## Danio rerio ahcyl2b (Adenosylhomocysteinase-like 2b)

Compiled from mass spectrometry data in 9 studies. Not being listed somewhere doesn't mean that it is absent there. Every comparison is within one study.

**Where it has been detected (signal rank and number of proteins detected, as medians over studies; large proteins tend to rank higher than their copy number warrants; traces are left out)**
gut — #80 of 480 (1 study)
sperm — #520 of 4700 (1 study)
testis — #320 of 1100 (1 study)
embryo — #440 of 1500 (1 study)
eye — #1000 of 2700 (1 study)
liver — #1200 of 3000 (2 studies, 350 to 2100)
PAC2 cells — #3700 of 6400 (1 study)

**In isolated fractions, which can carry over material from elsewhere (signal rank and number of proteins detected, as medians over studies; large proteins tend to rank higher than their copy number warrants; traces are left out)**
lens, cortex — #430 of 1600 (1 study)

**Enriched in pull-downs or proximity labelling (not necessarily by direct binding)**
AHA-labeled (4 mM, 48 h) vs unlabeled control — BONCAT (DBCO-agarose click) pull-downs from whole zebrafish larvae — 3.4× (n=3)